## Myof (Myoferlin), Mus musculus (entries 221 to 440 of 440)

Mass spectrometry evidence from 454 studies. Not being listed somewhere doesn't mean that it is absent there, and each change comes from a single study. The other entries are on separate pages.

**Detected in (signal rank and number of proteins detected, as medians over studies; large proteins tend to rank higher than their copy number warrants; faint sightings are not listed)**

  cortical neurons  #5200 of 8600 (1 study)
  spermatocytes  #4700 of 7000 (1 study)

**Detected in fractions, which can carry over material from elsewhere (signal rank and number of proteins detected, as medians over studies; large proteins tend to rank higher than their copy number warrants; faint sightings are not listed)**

  dermal microvascular endothelial cells, extracellular vesicles  #8 of 3300 (1 study)
  urinary bladder, integral membranes  #6 of 1800 (1 study)
  COPI vesicles  #4 of 560 (1 study)
  macrophages, ribosomes  #10 of 1400 (1 study)
  lung, integral membranes  #15 of 2200 (1 study)
  4T1 cells, extracellular vesicles  #11 of 1100 (1 study)
  bone marrow-derived dendritic cells, phagosomes  #16 of 2300 (1 study)
  primary myoblasts, cytoplasm  #28 of 3800 (1 study)
  bone marrow-derived macrophages, phagosomes  #21 of 2100 (1 study)
  RAW264.7 cells, phagosomes  #25 of 2800 (1 study)
  embryonic fibroblasts, membranes  #32 of 3700 (1 study)
  MH-S cells, extracellular vesicles  #36 of 4300 (1 study)
  4T1 cells, microvesicles  #18 of 460 (1 study)
  spleen, integral membranes  #43 of 2200 (1 study)
  small intestinal epithelial cells, membranes  #74 of 6400 (1 study)
  placenta, extracellular vesicles  #33 of 1200 (1 study)
  lung, extracellular vesicles  #50 of 2600 (1 study)
  TKE2 cells, extracellular vesicles  #34 of 1200 (1 study)
  HCA1 hepatocellular carcinoma cells, extracellular vesicles  #24 of 560 (1 study)
  MC3T3-E1 cells, matrix vesicles  #44 of 1600 (1 study)
  4T1 cells, big extracellular vesicles  #42 of 620 (1 study)
  embryonic fibroblasts, chromatin gradient fraction 4  #90 of 1900 (1 study)
  lung, insoluble fraction  #92 of 2000 (1 study)
  brain endothelial cells, extracellular vesicles  #150 of 4900 (1 study)
  embryonic stem cells, cell surface  #85 of 1000 (1 study)
  4T1 cells, small extracellular vesicles  #150 of 3300 (2 studies, 35 to 270)
  E0771 LM2 cells, plasma membrane  #170 of 3300 (1 study)
  embryonic fibroblasts, chromatin gradient fraction 2  #130 of 1900 (1 study)
  pancreatic cancer cells, cell surface  #83 of 590 (1 study)
  embryonic fibroblasts, chromatin gradient fraction 5  #82 of 570 (1 study)
  C2C12 cells, cytoplasm  #300 of 6900 (1 study)
  iKras PDAC cells, OOPS organic phase  #200 of 2600 (1 study)
  intestine, integral membranes  #180 of 1900 (1 study)
  lung, soluble fraction  #180 of 1900 (1 study)
  adipocytes, extracellular vesicles  #200 of 1800 (1 study)
  hepatic stellate cells, membranes  #310 of 3900 (1 study)
  embryonic fibroblasts, chromatin gradient fraction 3  #160 of 990 (1 study)
  GT1-7 cells, mitochondria  #320 of 3400 (1 study)
  lung, nuclear extract  #490 of 7400 (1 study)
  3T3-J2 fibroblasts, culture medium  #190 of 1100 (1 study)
  skeletal muscle, integral membranes  #190 of 1100 (1 study)
  K7M2 cells, extracellular vesicles  #160 of 700 (1 study)
  GT1-7 cells, light organelle pellet  #360 of 3500 (1 study)
  mesothelial cells, membranes  #530 of 6000 (1 study)
  kidney, integral membranes  #300 of 1700 (1 study)
  B16-F10 cells, extracellular vesicles  #280 of 1500 (1 study)
  J774 macrophages, light membranes  #420 of 3100 (1 study)
  heart, membranes  #620 of 4900 (1 study)
  B16-F1 cells, extracellular vesicles  #360 of 1500 (1 study)
  cultured cancer cell lines, extracellular vesicles  #350 of 1400 (1 study)
  gonadal white adipocytes, culture medium  #840 of 6900 (1 study)
  B16-F1R2 cells, extracellular vesicles  #450 of 1500 (1 study)
  tail tendon, soluble fraction  #590 of 2600 (1 study)
  iKras PDAC cells, RNA-bound proteins (OOPS interface)  #560 of 2200 (1 study)
  stem cells, chromatin  #830 of 4600 (1 study)
  kidney, extracted fraction  #590 of 2300 (1 study)
  liver, membranes  #720 of 3400 (1 study)
  9091 pancreatic cancer cells, culture medium  #650 of 2700 (1 study)
  brown adipose tissue, mitochondria  #830 of 4300 (1 study)
  small intestinal epithelial cells, cytosol  #900 of 4900 (1 study)
  pancreas, soluble fraction  #850 of 4000 (1 study)
  gastrocnemius muscle, soluble fraction  #930 of 4300 (1 study)
  pluripotent stem cells, chromatin  #1200 of 5600 (1 study)
  brain microvessels, microvascular fragments  #1500 of 9100 (1 study)
  retina outer nuclear layer, outer nuclear layer  #890 of 3200 (1 study)
  C2C12 cells, nucleus  #1200 of 5800 (1 study)
  bone marrow, membranes  #1700 of 8500 (1 study)

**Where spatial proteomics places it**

  lysosome (UniProt gives cell membrane and nucleus)  E14TG2a cells

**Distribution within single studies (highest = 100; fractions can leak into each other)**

  left atrium 100, right atrium 92, right ventricle 54, left ventricle 45
  kidney 100, liver 40, brain 33
  lung 100, kidney 1, spleen 1
  tendon 100, muscle-tendon junction 14, skeletal muscle 5
  BV-2 cells 100, cultured microglia 69, microglia 1
  kidney 100, liver 45, brain 44
  lung 100, stomach 30, subcutaneous white adipose tissue 26, gonadal adipose tissue 24, down to brain 4
  paw skin 100, sciatic nerve 86, dorsal root ganglion 13, dorsal spinal cord 6
  fractions of neural stem cells: nucleus 100, cytosol 27, whole 26
  fractions of 4T1 cells: 2800 g pellet 100, large extracellular vesicles 51, blebbisomes 35, motile vesicles 29, down to small extracellular vesicles 12

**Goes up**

  aorta of Ldlr-deficient mice | high-fat diet vs regular chow diet, 3 months | 1.9x (n=4)
  aorta of Ldlr-deficient mice | high-fat diet vs regular chow diet, 6 months | 2x (n=4)
  primary B cells from mouse lymph nodes, activated in culture | LPS + IL-4 stimulation vs naive | 19x (n=3)
  primary B cells from mouse lymph nodes | activated vs naive | 1.9x (n=3)
  CD19+ B cells sorted from lymph nodes of adult C57BL/6 mice | LPS and IL-4 (24 h) vs naive | 2.3x (n=3)
  B cells purified from lymph nodes of adult C57BL/6 mice | anti-CD40 + IL-4 (40 h) vs naive | 5.2x (n=3)
  blastocysts from C57BL/6J female x PWK/PhJ male mice, cultured in vitro from 8-cell embryos vs full-grown oocytes of C57BL/6J female mice | blastocyst vs full-grown oocyte | quantified only in Blastocyst (n=2)
  single pre-implantation mouse embryos | mTOR inhibitor (5 days) vs normal E4.5 | 2.9x (n=4)
  cytoplasmic fraction of bone marrow cells from INR leukemic mice co-cultured with bone marrow endothelial cells | Compound 27 Elovl1 inhibitor (5 days) vs vehicle | 1.9x (n=3)
  membrane fraction of bone marrow cells from INR leukemic mice co-cultured with bone marrow endothelial cells | Compound 27 Elovl1 inhibitor (7 days) vs vehicle | 1.6x (n=3)
  brain of C57BL/6J mice | 4 weeks vs 1 week of age | 2x (n=9)
  interscapular brown adipose tissue of mice | high-fat diet vs normal chow diet | 1.8x (n=4)
  isolated colonic epithelial cells of mice | epithelial Dhps deletion vs floxed control, both infected with Citrobacter rodentium | 2.8x (n=3)
  EpCAM+ colonic epithelial cells sorted from distal colon of C57BL/6 mice | CRM12 C. rodentium-attached cells (6 dpi) vs uninfected | 1.4x (n=3)
  distal colon of mice | treated vs untreated | 1.6x (n=8)
  mouse embryonic fibroblasts and early iPSC colonies during reprogramming with Yamanaka factors | CYLD-deficient vs wild-type, day 3 of reprogramming | 1.9x (n=3)
  mouse E14Tg2a embryonic stem cells | PD0325901 only (CHIR99021 withdrawn) for 3 days vs 2iL | 1.6x (n=3)
  mouse embryonic stem cell lines cultured in 2i medium without feeders | NOD vs B6 strain background | 1.8x (n=9)
  46C mouse embryonic stem cells | 2i + LIF medium vs serum + LIF medium | 2x (n=2)
  epididymal visceral white adipose tissue of mice | 8 weeks high-fat diet vs 8 weeks regular chow | 4.9x (n=5)
  epididymal visceral white adipose tissue of mice | 4 weeks high-fat diet then 4 weeks chow vs 8 weeks regular chow | 5.5x (n=5)
  mouse EPP2 pancreatic cancer cells with doxycycline-induced Cas9 | Elp3 knockout vs control, both DMSO | 1.5x (n=5)
  mouse EPP2 pancreatic cancer cells with doxycycline-induced Cas9 | Elp3 knockout vs control, both with 50 nM rapamycin | 1.5x (n=5)
  medium conditioned for 24 h by gonadal white adipose tissue adipocytes from high-fat-diet-fed mice | medium from Atg7 knockout adipocytes vs medium from wild type adipocytes, both on high-fat diet | 1.6x (n=4)
  heart tissue of mice | heterozygous Chchd10 mutant knock-in vs wild type | 1.7x (n=4)
  kidney of adult mice | unilateral ureteral obstruction vs sham operation | 130x (n=5)
  kidney of adult male C57Bl6 mice | 30% caloric restriction vs ad libitum feeding, both with vehicle | quantified only in restriction + vehicle (n=5)
  kidney of male mice | ischemia-reperfusion injury vs sham, both on control diet | 1.5x (n=3)
  extracted fraction of kidneys from mice | Pkd1nl/nl vs wild type | 5x (n=4)
  kidney of mice with hepatocyte-specific Uox deletion and control mice | liver-specific Uox knockout vs control | 2.2x (n=6)
  left ventricle of male C57BL/6J mice | old (20 months) vs young (3 months) | 1.6x (n=5)
  Lin-negative leukemia stem cells sorted from spleens of leukemic mice | Slc6a6 (TauT) knockout vs wild type | 3x (n=5)
  liver of mice | CDAHFD vs regular chow | 1.9x (n=6)
  liver of male C57BL/6 mice | CCl4 vs olive oil control | 2.3x (n=3)
  livers of adult female mice after 24 h fasting | hepatocyte Tsc1 knockout vs wild type | 1.3x (n=4)
  livers of adult female mice after 24 h fasting | hepatocyte Tsc1 knockout with RagA GTP vs wild type | 2.2x (n=4)
  liver of mice | advanced NASH (fibrotic) vs normal | 2.2x (n=8)
  peptidisc membrane protein library from liver of mice | high-fat diet with ethanol in drinking water vs untreated | 14x (n=3)
  liver of mice | liver-specific Lonp1 knockout vs wild type | 1.8x (n=3)
  cytoplasmic fraction of livers from 3-month-old C57BL/6 mice | hepatocyte-specific Atg7 knockout vs control | 6.8x
  cytoplasmic fraction of livers from 3-month-old C57BL/6 mice | hepatocyte Atg7 knockout with p62 S351A vs control | 9.5x
  liver of adult male mice | fast food-mimicking diet vs low-fat diet, both at 22 °C for 24 weeks | 2x (n=6)
  matrix vesicles isolated from extracellular matrix of MC3T3-E1 mouse osteoblast cultures | day 21 vs day 7 of osteogenic differentiation | 1.5x (n=3)
  oocyte-like cells (mini-oocytes) induced in culture from mouse embryonic stem cells vs fully grown oocytes collected from ovaries of mice | 8F mini-oocytes (day 21) vs in vivo fully grown oocytes | 15x (n=3)
  pancreatic islets of female mice | beta-cell Vps41 knockout vs floxed control | 3.1x (n=3)
  RAW264.7-Dox-Cas9 mouse macrophage cells with Cas9 induced by doxycycline | LPS vs untreated, in ROSA control knockout cells | 1.8x (n=3)
  right ventricle of male C57BL/6J mice | old (20 months) vs young (3 months) | 1.5x (n=5)
  right ventricle of adult mice | high-fat diet, L-NAME and chronic hypoxia vs standard chow diet | 1.6x (n=4)
  spleen of C57BL/6J mice | 4 weeks vs 1 week of age | 1.8x (n=10)
  testis of 11-month-old male mice | human aromatase overexpression (AROM+) vs wild type | 39x (n=3)
  testis of six-week-old male C57 mice | NHWD870 (4 mg/kg, 3 weeks) vs untreated | 1.3x (n=3)
  ventricular septum of male C57BL/6J mice | old (20 months) vs young (3 months) | 1.6x (n=5)

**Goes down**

  conditioned medium of lethally irradiated mouse 3T3-J2 fibroblast feeder cells | low-quality vs standard-quality feeder layer, medium at 6 h | 2.8x (n=3)
  conditioned medium of lethally irradiated mouse 3T3-J2 fibroblast feeder cells | low-quality vs standard-quality feeder layer, medium at 16 h | 1.8x (n=3)
  B cells purified from lymph nodes of adult C57BL/6 mice | anti-IgM + anti-CD40 (40 h) vs naive | quantified only in naive (n=3)
  B cells purified from lymph nodes of adult C57BL/6 mice | anti-IgM + anti-CD40 + IL-4 (40 h) vs naive | 3.5x (n=3)
  mouse embryonic fibroblasts and early iPSC colonies during reprogramming with Yamanaka factors | day 3 vs day 0 of reprogramming, wild-type | 2.7x (n=3)
  mouse embryonic fibroblasts and early iPSC colonies during reprogramming with Yamanaka factors | day 3 vs day 0 of reprogramming, CYLD-deficient | 2.2x (n=3)
  mouse embryonic stem cells (E14TG2a) differentiated towards epiblast-like cells | 48 h of epiblast-like cell induction vs untreated | 3.3x (n=4)
  mouse embryonic stem cells (E14TG2a) differentiated towards epiblast-like cells | 72 h of epiblast-like cell induction vs untreated | 57x (n=4)
  mouse E14Tg2a embryonic stem cells | serum/LIF steady state vs 2iL ground state | 6.8x (n=3)
  mouse E14Tg2a embryonic stem cells | epiblast-like stem cells (72 h) vs 2iL ground state | 15x (n=3)
  mouse E14Tg2a embryonic stem cells | 2iL to serum/LIF for 3 days vs 2iL | 11x (n=3)
  mouse E14Tg2a embryonic stem cells | 2iL to serum/LIF for 7 days vs 2iL | 8.1x (n=3)
  mouse E14Tg2a embryonic stem cells | CHIR99021 only (PD0325901 withdrawn) for 3 days vs 2iL | 1.8x (n=3)
  female 1.8 XX mouse embryonic stem cells | XO vs XX wild type | 3.6x (n=6)
  female 1.8 XX mouse embryonic stem cells | Klhl13 and Dusp9 heterozygous deletion vs XX wild type | 2.5x (n=6)
  epiblast-like cells differentiated for 48 h from mouse J1 embryonic stem cells vs naive mouse J1 embryonic stem cells cultured in 2i/LIF | epiblast-like cells (48 h differentiation) vs naive embryonic stem cells, both wild type | 7.5x (n=3)
  mouse embryonic stem cell-derived gastruloids | 48 h vs 0 h | 5.2x (n=3)
  mouse embryonic stem cell-derived gastruloids | 72 h vs 0 h | 41x (n=3)
  mouse embryonic stem cell-derived gastruloids | 96 h vs 0 h | 71x (n=3)
  mouse embryonic stem cell-derived gastruloids | 120 h vs 0 h | 61x (n=3)
  inguinal white adipose tissue of adult male C57BL/6J mice | high-fat diet-induced obesity vs chow-fed control | 1.6x (n=5)
  mini-gut organoids grown from mouse Lgr5+ intestinal stem cells in Matrigel | differentiated enterocyte-like state (Wnt inhibition with IWP-2) vs crypt-like state (Wnt stimulation with CHIR99021) | 8.2x (n=3)
  mini-gut organoids grown in Matrigel from mouse Lgr5+ intestinal stem cells | differentiated (Wnt inhibition, IWP-2) vs crypt-like (Wnt stimulation, CHIR99021) | 8.7x (n=3)
  liver of male C57BL/6 mice | NPLC0393 vs no NPLC0393, both with CCl4 | 1.7x (n=3)
  liver of female Lal-/- (lysosomal acid lipase-deficient) mice | lanifibranor (30 mg/kg, 21 days) vs vehicle | 1.6x (n=4)
  purified monocytic myeloid-derived suppressor cells differentiated ex vivo from bone marrow of C57BL/6 mice vs ex vivo differentiated bone marrow-derived myeloid cells of C57BL/6 mice cultured in B16F0-MCSF conditioned medium | monocytic MDSC vs TAM | 5.5x (n=3)
  MutuDC dendritic cell line from mouse | CpG vs mock | 4.1x (n=3)

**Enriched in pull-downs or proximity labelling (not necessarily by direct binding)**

  streptavidin pull-downs of biotinylated proteins from BV-2 mouse microglia expressing TurboID alone vs streptavidin pull-downs of biotinylated proteins from untransduced BV-2 mouse microglia | TurboID-expressing cells vs untransduced cells, both with biotin and PBS | quantified only in TurboID PBS (n=3)
  acyl-biotin exchange pull-downs from immortalized mouse bone marrow-derived macrophages | hydroxylamine-treated vs no-hydroxylamine control, untreated cells | 14x (n=3)
  acyl-biotin exchange pull-downs from immortalized mouse bone marrow-derived macrophages | hydroxylamine-treated vs no-hydroxylamine control, LPS-stimulated cells | 12x (n=3)
  streptavidin pull-downs of TurboID-biotinylated proteins from mouse N2a neuroblastoma cells stably expressing TurboID, labelled with 50 µM biotin for 30 min | BIN1 isoform 1-TurboID vs cytosolic TurboID proximity labeling | 2.9x (n=3)
  anti-FLAG pull-downs from conditionally immortalized mouse podocytes (hsMPs) expressing 3XFLAG-tagged protein | 3XFLAG-YAP pull-down vs 3XFLAG-Ruby pull-down | 62x (n=5)
  anti-FLAG pull-downs from conditionally immortalized mouse podocytes (hsMPs) expressing 3XFLAG-tagged protein | 3XFLAG-TAZ pull-down vs 3XFLAG-Ruby pull-down | 29x (n=5)

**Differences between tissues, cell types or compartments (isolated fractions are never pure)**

  extracellular vesicles from mouse 4T1 breast cancer cells | MoVes vs small EVs | 2.6x higher (n=3)
  extracellular vesicles from mouse 4T1 breast cancer cells | MoVes vs large EVs | 2.1x lower (n=3)
  Mus musculus | brain capillary fraction vs whole brain lysate | 4.6x higher (n=4)
  Mus musculus | isolated brain endothelial cells vs full brain tissue | 140x higher (n=4)
  Mus musculus | GFP-positive interneurons vs GFP-negative cells, both from sham mice | 4.8x higher (n=6)
  Mus musculus | distal vs proximal colon epithelium | 1.9x higher (n=4)
  Mus musculus | dorsal spinal cord vs dorsal root ganglia | 2.2x lower (n=6)
  Mus musculus | kidney vs brain | 3x higher (n=2)
  Mus musculus | kidney vs brain | 2.2x higher (n=2)
  Mus musculus nuclear extract | kidney vs liver, ZT4 | 5.6x higher (n=3)
  Mus musculus nuclear extract | kidney vs liver, ZT7 | 9.7x higher (n=3)
  heart tissue of mice | left atrium vs left ventricle | 2x higher (n=3)
  Mus musculus | lung vs kidney | 180x higher (n=3)
  Mus musculus nuclear extract | lung vs liver, ZT7 | 120x higher (n=3)
  Mus musculus nuclear extract | lung vs liver, ZT10 | 24x higher (n=3)
  mouse neural stem cells | nucleus vs whole cell input | 3.8x higher (n=4)
  mouse neural stem cells | nucleus vs cytosol | 3.2x higher (n=4)
  Mus musculus | sorted mast cells vs total peritoneal exudate cells | 2x lower (n=6)
  Mus musculus | podocytes vs endothelial cells | 47x higher (n=5)
  Mus musculus | outer nuclear layer vs photoreceptor segments, in control mice | 3.5x higher (n=6)
  heart tissue of mice | right atrium vs right ventricle | 1.6x higher (n=3)
  soleus muscle of mice, dissected into parts | tendon vs central muscle | 18x higher (n=4)
  soleus muscle of mice, dissected into parts | tendon vs muscle-tendon junction | 6.9x higher (n=4)

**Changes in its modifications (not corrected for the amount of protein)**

  S1023 phosphorylation (Q69ZN7): ULK1/ULK2 double knockout mouse embryonic fibroblasts | human ULK1 re-expression vs vector control, both starved in HBSS | 9.5x higher (n=5)
  S1428 phosphorylation (Q69ZN7): ULK1/ULK2 double knockout mouse embryonic fibroblasts | human ULK1 re-expression vs vector control, both starved in HBSS | 15x higher (n=5)
  S174 phosphorylation (Q69ZN7): mouse 3T3-L1 adipocytes differentiated in culture | chronic insulin vs untreated, both insulin-stimulated | 3.1x lower (n=4)
  S174 phosphorylation (Q69ZN7): mouse NMuMG mammary epithelial cells stably expressing the indicated construct | full-length Fgfr2 overexpression vs GFP | 1.6x higher (n=4)
  S174 phosphorylation (Q69ZN7): mouse NMuMG mammary epithelial cells stably expressing the indicated construct | Fgfr2 lacking exon 18 overexpression vs GFP | 2x higher (n=4)
  S1793 phosphorylation (Q69ZN7): ULK1/ULK2 double knockout mouse embryonic fibroblasts | human ULK1 re-expression vs vector control, both starved in HBSS | 2.5x higher (n=5)
  T1768 phosphorylation (Q69ZN7): ULK1/ULK2 double knockout mouse embryonic fibroblasts | HBSS starvation (1 h) vs fed DMEM, in ULK1-re-expressing cells | 1.7x higher (n=5)
  T1768 phosphorylation (Q69ZN7): mouse NIH3T3 cell clones stably expressing human Erk1 | day 3 vs day 1 after plating, Erk1 R84H | 2.4x higher (n=3)
  Y1040 phosphotyrosine (Q69ZN7): mouse NMuMG mammary epithelial cells stably expressing the indicated construct | Fgfr2 lacking exon 18 vs full-length Fgfr2 | 2.1x lower (n=3)
  Y1124 phosphotyrosine (Q69ZN7): mouse NMuMG mammary epithelial cells stably expressing the indicated construct | Fgfr2 lacking exon 18 vs full-length Fgfr2 | 2.2x lower (n=3)
  Y1150 phosphotyrosine (Q69ZN7): mouse NMuMG mammary epithelial cells stably expressing the indicated construct | Fgfr2 lacking exon 18 vs full-length Fgfr2 | 2x lower (n=3)
  Y1392 phosphotyrosine (Q69ZN7): mouse NMuMG mammary epithelial cells stably expressing the indicated construct | Fgfr2 lacking exon 18 vs full-length Fgfr2 | 1.8x lower (n=3)
  Y1445 phosphotyrosine (Q69ZN7): mouse NMuMG mammary epithelial cells stably expressing the indicated construct | Fgfr2 lacking exon 18 vs full-length Fgfr2 | 2.1x lower (n=3)
  Y1457 phosphotyrosine (Q69ZN7): mouse NMuMG mammary epithelial cells stably expressing the indicated construct | Fgfr2 lacking exon 18 vs full-length Fgfr2 | 2.3x lower (n=3)
  Y1514 phosphotyrosine (Q69ZN7): mouse NMuMG mammary epithelial cells stably expressing the indicated construct | Fgfr2 lacking exon 18 vs full-length Fgfr2 | 2.7x lower (n=3)
  Y1580 phosphotyrosine (Q69ZN7): mouse NMuMG mammary epithelial cells stably expressing the indicated construct | Fgfr2 lacking exon 18 vs full-length Fgfr2 | quantified only in Fgfr2-FL (n=3)
  Y1610 phosphotyrosine (Q69ZN7): mouse NMuMG mammary epithelial cells stably expressing the indicated construct | Fgfr2 lacking exon 18 vs full-length Fgfr2 | 2.6x lower (n=3)
  Y1612 phosphotyrosine (Q69ZN7): mouse NMuMG mammary epithelial cells stably expressing the indicated construct | Fgfr2 lacking exon 18 vs full-length Fgfr2 | 1.6x lower (n=3)
  Y1803 phosphotyrosine (Q69ZN7): mouse NMuMG mammary epithelial cells stably expressing the indicated construct | Fgfr2 lacking exon 18 vs full-length Fgfr2 | quantified only in Fgfr2-FL (n=3)
  Y1822 phosphotyrosine (Q69ZN7): mouse NMuMG mammary epithelial cells stably expressing the indicated construct | Fgfr2 lacking exon 18 vs full-length Fgfr2 | 1.6x lower (n=3)
  Y1940 phosphotyrosine (Q69ZN7): mouse NMuMG mammary epithelial cells stably expressing the indicated construct | Fgfr2 lacking exon 18 vs full-length Fgfr2 | 2x lower (n=3)
  Y266 phosphotyrosine (Q69ZN7): mouse NMuMG mammary epithelial cells stably expressing the indicated construct | Fgfr2 lacking exon 18 vs full-length Fgfr2 | 1.9x lower (n=3)
  Y443 phosphotyrosine (Q69ZN7): mouse NMuMG mammary epithelial cells stably expressing the indicated construct | Fgfr2 lacking exon 18 vs full-length Fgfr2 | 1.8x lower (n=3)
  Y458 phosphorylation (Q69ZN7): mouse NMuMG mammary epithelial cells stably expressing the indicated construct | full-length Fgfr2 overexpression vs GFP | quantified only in Fgfr2-FL (n=4)
  Y458 phosphorylation (Q69ZN7): mouse NMuMG mammary epithelial cells stably expressing the indicated construct | Fgfr2 lacking exon 18 overexpression vs GFP | quantified only in Fgfr2-dE18 (n=4)
  Y458 phosphorylation (Q69ZN7): mouse NMuMG mammary epithelial cells stably expressing the indicated construct | Fgfr2 lacking exon 18 fused to Bicc1 vs full-length Fgfr2 fused to Bicc1 | 1.6x higher (n=3)
  Y460 phosphotyrosine (Q69ZN7): mouse NMuMG mammary epithelial cells stably expressing the indicated construct | Fgfr2 lacking exon 18 vs full-length Fgfr2 | 2.1x lower (n=3)
  Y507 phosphotyrosine (Q69ZN7): mouse NMuMG mammary epithelial cells stably expressing the indicated construct | Fgfr2 lacking exon 18 vs full-length Fgfr2 | 3x lower (n=3)
  Y633 phosphotyrosine (Q69ZN7): mouse NMuMG mammary epithelial cells stably expressing the indicated construct | Fgfr2 lacking exon 18 vs full-length Fgfr2 | 3.1x lower (n=3)
  Y785 phosphotyrosine (Q69ZN7): mouse NMuMG mammary epithelial cells stably expressing the indicated construct | Fgfr2 lacking exon 18 vs full-length Fgfr2 | 1.6x lower (n=3)
  Y922 phosphotyrosine (Q69ZN7): mouse NMuMG mammary epithelial cells stably expressing the indicated construct | Fgfr2 lacking exon 18 vs full-length Fgfr2 | quantified only in Fgfr2-FL (n=3)
  Y940 phosphotyrosine (Q69ZN7): mouse NMuMG mammary epithelial cells stably expressing the indicated construct | Fgfr2 lacking exon 18 vs full-length Fgfr2 | 3.3x lower (n=3)